## Escherichia coli Probable dehydratase YbiW (ybiW) [P75793]

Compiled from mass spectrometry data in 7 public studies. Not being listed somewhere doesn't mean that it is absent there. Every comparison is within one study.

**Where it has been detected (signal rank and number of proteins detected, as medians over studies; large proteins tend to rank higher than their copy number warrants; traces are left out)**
  cultured cells	no. 1200 of 2000 (4 studies, 710 to 1400)
  biofilm	no. 1500 of 2400 (1 study)

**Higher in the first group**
  Escherichia coli clinical strain B36 cells; human serum vs RPMI medium, 2 h: 29-fold (n=6)
  Escherichia coli clinical strain MS14384 cells; human serum vs RPMI medium, 2 h: 15-fold (n=6)
  Escherichia coli clinical strain MS14387 cells; human serum vs RPMI medium, 2 h: 14-fold (n=6)
  40S particles from sucrose gradients of Escherichia coli K-12 cells vs 50S ribosomal particles from sucrose gradients of Escherichia coli K-12 cells; 40S particles vs 50S particles, both in rneΔMTS strain: 3.4-fold (n=4)

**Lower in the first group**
  Escherichia coli BW25113 cells grown in Mueller Hinton broth, stationary phase; tolC ybjP double deletion vs wild type, stationary phase: 1.6-fold (n=3)